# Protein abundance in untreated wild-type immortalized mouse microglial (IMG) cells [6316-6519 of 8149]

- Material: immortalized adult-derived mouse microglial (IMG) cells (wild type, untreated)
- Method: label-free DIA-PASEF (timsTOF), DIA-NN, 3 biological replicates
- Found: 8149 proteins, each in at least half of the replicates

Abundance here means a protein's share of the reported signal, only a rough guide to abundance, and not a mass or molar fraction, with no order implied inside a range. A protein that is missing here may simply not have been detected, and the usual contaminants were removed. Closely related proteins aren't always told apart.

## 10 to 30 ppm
- 2700097O09Rik – RIKEN cDNA 2700097O09 gene [Q6PGK3]
- 4930430F08Rik – RIKEN cDNA 4930430F08 gene [A0A1W2P8C2]
- Abca1 – Phospholipid-transporting ATPase ABCA1 [P41233]
- Abhd4 – (Lyso)-N-acylphosphatidylethanolamine lipase [Q8VD66]
- Abi2 – Abl interactor 2 [P62484]
- Acot1 – Acyl-coenzyme A thioesterase 1 [O55137]
- Aff4 – AF4/FMR2 family member 4 [Q9ESC8]
- Agpat3 – 1-acyl-sn-glycerol-3-phosphate acyltransferase gamma [Q9D517]
- Alg10b – Dol-P-Glc:Glc(2)Man(9)GlcNAc(2)-PP-Dol alpha-1,2-glucosyltransferase [Q3UGP8]
- Alg14 – UDP-N-acetylglucosamine transferase subunit ALG14 [Q9D081]
- Alkbh4 – Alpha-ketoglutarate-dependent dioxygenase alkB homolog 4 [Q9D8F1]
- Als2cl – ALS2 C-terminal-like protein [Q60I26]
- Ambra1 – Activating molecule in BECN1-regulated autophagy protein 1 [A2AH22]
- Anapc16 – Anaphase-promoting complex subunit 16 [Q9CPV2]
- Ankrd39 – Ankyrin repeat domain-containing protein 39 [Q9D2X0]
- Aph1c – Putative gamma-secretase subunit APH-1C [Q9DCZ9]
- Arl5c – ADP-ribosylation factor-like protein 5C [Q6P068]
- Atad5 – ATPase family AAA domain-containing protein 5 [Q4QY64]
- Atg4c – Cysteine protease ATG4C [Q811C2]
- Bach1 – Transcription regulator protein BACH1 [P97302]
- Bad – Bcl2-associated agonist of cell death [Q61337]
- Bahd1 – Bromo adjacent homology domain-containing 1 protein [Q497V6]
- Bbip1 – BBSome-interacting protein 1 [J3QMK2]
- Bend3 – BEN domain-containing protein 3 [Q6PAL0]
- Bicral – BRD4-interacting chromatin-remodeling complex-associated protein-like [Q8CHH5]
- Birc5 – Baculoviral IAP repeat-containing protein 5 [O70201]
- Brms1l – Breast cancer metastasis-suppressor 1-like protein [Q3U1T3]
- Brwd1 – Bromodomain and WD repeat-containing protein 1 [Q921C3]
- C3 – Complement C3 [P01027]
- Carmil1 – F-actin-uncapping protein LRRC16A [Q6EDY6]
- Ccdc186 – Coiled-coil domain-containing protein 186 [Q8C9S4]
- Ccdc71l – Coiled-coil domain-containing 71-like [E9Q4T4]
- Cd5 – T-cell surface glycoprotein CD5 [P13379]
- Cdin1 – CDAN1-interacting nuclease 1 [Q3U4G0]
- Cenpb – Major centromere autoantigen B [P27790]
- Cep41 – Centrosomal protein of 41 kDa [Q99NF3]
- Cep44 – Centrosomal protein of 44 kDa [Q5HZK1]
- Chchd1 – Small ribosomal subunit protein mS37 [Q9CQA6]
- Cinp – Cyclin-dependent kinase 2-interacting protein [Q9D0V8]
- Cir1 – Corepressor interacting with RBPJ 1 [Q9DA19]
- Ciz1 – CDKN1A-interacting zinc finger protein 1 [A2AN61]
- Cldnd1 – Claudin domain-containing protein 1 [Q9CQX5]
- Clk2 – Dual specificity protein kinase CLK2 [O35491]
- Cnnm2 – Metal transporter CNNM2 [Q3TWN3]
- Cntrl – Centriolin [A2AL36]
- Coa5 – Cytochrome c oxidase assembly factor 5 [Q99M07]
- Cop1 – E3 ubiquitin-protein ligase COP1 [Q9R1A8]
- Cwf19l2 – CWF19-like protein 2 [Q8BG79]
- Dcp1b – mRNA-decapping enzyme 1B [Q3U564]
- Dennd1b – DENN domain-containing protein 1B [Q3U1T9]
- Depdc5 – GATOR1 complex protein DEPDC5 [P61460]
- Dhrs9 – Dehydrogenase/reductase SDR family member 9 [Q58NB6]
- Dis3l – DIS3-like exonuclease 1 [Q8C0S1]
- Dnlz – DNL-type zinc finger protein [Q9D113]
- DSCC1 – Sister chromatid cohesion protein DCC1 [Q14AI0]
- Dtx2 – Probable E3 ubiquitin-protein ligase DTX2 [Q8R3P2]
- Ecm1 – Extracellular matrix protein 1 [Q61508]
- Eef1a2 – Elongation factor 1-alpha 2 [P62631]
- Eif4e3 – Eukaryotic translation initiation factor 4E type 3 [Q9DBB5]
- Elmo2 – Engulfment and cell motility protein 2 [Q8BHL5]
- Elmod2 – ELMO domain-containing protein 2 [Q8BGF6]
- Emsy – BRCA2-interacting transcriptional repressor EMSY [Q8BMB0]
- Eno2 – Gamma-enolase [P17183]
- Eogt – EGF domain-specific O-linked N-acetylglucosamine transferase [Q8BYW9]
- Erf – ETS domain-containing transcription factor ERF [P70459]
- Erich1 – Glutamate-rich 1 [E9PY43]
- Espl1 – Separin [P60330]
- Eya1 – Protein phosphatase EYA1 [P97767]
- F8a1 – 40-kDa huntingtin-associated protein [Q00558]
- Fancb – Fanconi anemia group B protein homolog [Q5XJY6]
- Fastkd3 – FAST kinase domain-containing protein 3, mitochondrial [Q8BSN9]
- Fbxl19 – F-box/LRR-repeat protein 19 [Q6PB97]
- Fbxw8 – F-box/WD repeat-containing protein 8 [Q8BIA4]
- Fgf12 – Fibroblast growth factor 12 [P61329]
- Fhit – Bis(5'-adenosyl)-triphosphatase [O89106]
- Fmn1 – Formin-1 [Q05860]
- Galt – Galactose-1-phosphate uridylyltransferase [Q03249]
- Gca – Grancalcin [Q8VC88]
- Ggnbp2 – Gametogenetin-binding protein 2 [Q5SV77]
- Gm50478 – Predicted gene, 50478 [A0A494BB10]
- Gpcpd1 – Glycerophosphocholine phosphodiesterase GPCPD1 [Q8C0L9]
- Gpr108 – Protein GPR108 [Q91WD0]
- Gps2 – G protein pathway suppressor 2 [Q921N8]
- Gramd1a – Protein Aster-A [Q8VEF1]
- Gtf2a2 – Transcription initiation factor IIA subunit 2 [Q80ZM7]
- Gzf1 – GDNF-inducible zinc finger protein 1 [Q4VBD9]
- Haspin – Serine/threonine-protein kinase haspin [Q9Z0R0]
- Haus4 – HAUS augmin-like complex subunit 4 [Q8BFT2]
- Hif1an – Hypoxia-inducible factor 1-alpha inhibitor [Q8BLR9]
- Hint3 – Adenosine 5'-monophosphoramidase HINT3 [Q9CPS6]
- Hspbap1 – HSPB1-associated protein 1 [Q8BK58]
- Ip6k1 – Inositol hexakisphosphate kinase 1 [Q6PD10]
- Irak3 – Interleukin-1 receptor-associated kinase 3 [Q8K4B2]
- Isca1 – Iron-sulfur cluster assembly 1 homolog, mitochondrial [Q9D924]
- Kat5 – Histone acetyltransferase KAT5 [Q8CHK4]
- Kctd10 – BTB/POZ domain-containing adapter for CUL3-mediated RhoA degradation protein 3 [Q922M3]
- Kctd12b – Potassium channel tetramerisation domain-containing 12b [Q8C7J6]
- Kdm4b – Lysine-specific demethylase 4B [Q91VY5]
- Klhl22 – Kelch-like protein 22 [Q99JN2]
- Klhl7 – Kelch-like protein 7 [Q8BUL5]
- Kxd1 – KxDL motif-containing protein 1 [Q80XH1]
- Lmbrd2 – G-protein coupled receptor-associated protein LMBRD2 [Q8C561]
- Lonrf3 – LON peptidase N-terminal domain and RING finger protein 3 [Q9D4H7]
- Lratd2 – LRAT domain-containing 1 [D3YXJ5]
- Lrrc75a – Leucine-rich repeat-containing protein 75A [Q7TSF4]
- Ly96 – Lymphocyte antigen 96 [Q9JHF9]
- Lyz1 – Lysozyme C-1 [P17897]
- Mafk – Transcription factor MafK [Q61827]
- Map3k11 – Mitogen-activated protein kinase kinase kinase 11 [Q80XI6]
- Map3k2 – Mitogen-activated protein kinase kinase kinase 2 [Q61083]
- Mbip – MAP3K12-binding inhibitory protein 1 [Q99LQ1]
- Mcfd2 – Multiple coagulation factor deficiency protein 2 homolog [Q8K5B2]
- Mcrip1 – Mapk-regulated corepressor-interacting protein 1 [Q3UGS4]
- Mocos – Molybdenum cofactor sulfurase [Q14CH1]
- Mocs1 – Molybdenum cofactor biosynthesis protein 1 [Q5RKZ7]
- Mocs2 – Molybdopterin synthase catalytic subunit [Q9Z223]
- Mpg – DNA-3-methyladenine glycosylase [Q04841]
- Mrm1 – rRNA methyltransferase 1, mitochondrial [Q99J25]
- Msantd2 – Myb/SANT-like DNA-binding domain-containing protein 2 [Q6NZR2]
- Mtf1 – Metal regulatory transcription factor 1 [Q07243]
- Mtrr – Methionine synthase reductase [Q8C1A3]
- Mttp – Microsomal triglyceride transfer protein large subunit [O08601]
- Mvb12b – Multivesicular body subunit 12B [Q6KAU4]
- Mybl2 – Myb-related protein B [P48972]
- Nckipsd – NCK-interacting protein with SH3 domain [Q9ESJ4]
- Nectin2 – Nectin-2 [P32507]
- Nfat5 – Nuclear factor of activated T-cells 5 [Q9WV30]
- Nlrc4 – NLR family CARD domain-containing protein 4 [Q3UP24]
- Nprl3 – GATOR1 complex protein NPRL3 [Q8VIJ8]
- Nudt16 – U8 snoRNA-decapping enzyme [Q6P3D0]
- Oard1 – ADP-ribose glycohydrolase OARD1 [Q8R5F3]
- Pcgf2 – Polycomb group RING finger protein 2 [P23798]
- Pde4dip – Myomegalin [Q80YT7]
- Per1 – Period circadian protein homolog 1 [O35973]
- Phka2 – Phosphorylase b kinase regulatory subunit alpha, liver isoform [Q8BWJ3]
- Pigo – GPI ethanolamine phosphate transferase 3, catalytic subunit [Q9JJI6]
- Plau – Urokinase-type plasminogen activator [P06869]
- Plod2 – Procollagen-lysine,2-oxoglutarate 5-dioxygenase 2 [Q9R0B9]
- Polr2m – DNA-directed RNA polymerase II subunit GRINL1A [Q6P6I6]
- Pomk – Protein O-mannose kinase [Q3TUA9]
- Pptc7 – Protein phosphatase PTC7 homolog [Q6NVE9]
- Prdm10 – PR domain zinc finger protein 10 [Q3UTQ7]
- Prkag2 – 5'-AMP-activated protein kinase subunit gamma-2 [Q91WG5]
- Q922M7 – Ashwin
- Qpctl – Glutaminyl-peptide cyclotransferase-like protein [Q8BH73]
- R3hdm4 – R3H domain-containing protein 4 [Q4VBF2]
- Rad1 – Cell cycle checkpoint protein RAD1 [Q9QWZ1]
- Rad9a – Cell cycle checkpoint control protein RAD9A [Q9Z0F6]
- Rassf5 – Ras association domain-containing protein 5 [Q5EBH1]
- Rbm15b – Putative RNA-binding protein 15B [Q6PHZ5]
- Rfx3 – Transcription factor RFX3 [P48381]
- Rgp1 – RAB6A-GEF complex partner protein 2 [Q8BHT7]
- Rgs19 – Regulator of G-protein signaling 19 [Q9CX84]
- Rlig1 – RNA ligase 1 [Q8BHN7]
- Rnf34 – E3 ubiquitin-protein ligase RNF34 [Q99KR6]
- Rpap2 – Putative RNA polymerase II subunit B1 CTD phosphatase Rpap2 [Q8VC34]
- Samd4b – Protein Smaug homolog 2 [Q80XS6]
- Senp6 – Sentrin-specific protease 6 [Q6P7W0]
- Senp8 – Sentrin-specific protease 8 [Q9D2Z4]
- Sgsm3 – Small G protein signaling modulator 3 [Q8VCZ6]
- Sh3tc1 – SH3 domain and tetratricopeptide repeats 1 [G3X9F6]
- Sharpin – Sharpin [Q91WA6]
- Shkbp1 – SH3KBP1-binding protein 1 [Q6P7W2]
- Shprh – E3 ubiquitin-protein ligase SHPRH [Q7TPQ3]
- Siva1 – Apoptosis regulatory protein Siva [O54926]
- Slbp – Histone RNA hairpin-binding protein [P97440]
- Slc25a44 – Solute carrier family 25 member 44 [Q8BGF9]
- Slc26a2 – Sulfate transporter [Q62273]
- Slc2a8 – Solute carrier family 2, facilitated glucose transporter member 8 [Q9JIF3]
- Slc35b3 – Adenosine 3'-phospho 5'-phosphosulfate transporter 2 [Q922Q5]
- Slc66a2 – Solute carrier family 66 member 2 [Q80XM9]
- Spop – Speckle-type POZ protein [Q6ZWS8]
- Stk11 – Serine/threonine-protein kinase STK11 [Q9WTK7]
- Stx16 – Syntaxin-16 [Q8BVI5]
- Supt20h – Transcription factor SPT20 homolog [Q7TT00]
- Taf3 – Transcription initiation factor TFIID subunit 3 [Q5HZG4]
- Taf4b – Transcription initiation factor TFIID subunit 4B [G5E8Z2]
- Tarbp2 – RISC-loading complex subunit TARBP2 [P97473]
- Tbc1d31 – TBC1 domain family member 31 [Q6NXY1]
- Tdp2 – Tyrosyl-DNA phosphodiesterase 2 [Q9JJX7]
- Tenm1 – Teneurin-1 [Q9WTS4]
- Tk1 – Thymidine kinase, cytosolic [P04184]
- Tlk2 – Serine/threonine-protein kinase tousled-like 2 [O55047]
- Tm2d2 – TM2 domain-containing protein 2 [Q8R0I4]
- Tmem50b – Transmembrane protein 50B [Q9D1X9]
- Tmub1 – Transmembrane and ubiquitin-like domain-containing protein 1 [Q9JMG3]
- Tnks1bp1 – 182 kDa tankyrase-1-binding protein [P58871]
- Tpk1 – Thiamine pyrophosphokinase 1 [Q9R0M5]
- Trim16 – Tripartite motif-containing protein 16 [Q99PP9]
- Trim41 – E3 ubiquitin-protein ligase TRIM41 [Q5NCC3]
- Tsr3 – 18S rRNA aminocarboxypropyltransferase [Q5HZH2]
- Tubgcp5 – Gamma-tubulin complex component 5 [Q8BKN5]
- Usp33 – Ubiquitin carboxyl-terminal hydrolase 33 [Q8R5K2]
- Vps13d – Vacuolar protein sorting 13D [B1ART1]
- Wdcp – WD repeat and coiled-coil-containing protein [Q6NV72]
- Wdr20 – WD repeat-containing protein 20 [Q9D5R2]
- Wdr83 – WD repeat domain-containing protein 83 [Q9DAJ4]
- Xpa – DNA repair protein complementing XP-A cells homolog [Q64267]
- Zbtb21 – Zinc finger and BTB domain-containing 21 [E9Q3R9]
- Zc2hc1a – Zinc finger C2HC domain-containing protein 1A [Q8BJH1]
- Zcrb1 – Zinc finger CCHC-type and RNA-binding motif-containing protein 1 [Q9CZ96]
- Zfp91 – E3 ubiquitin-protein ligase ZFP91 [Q62511]
- Zmat3 – Zinc finger matrin-type protein 3 [O54836]
- Znf511 – Zinc finger protein 511 [Q6P0X2]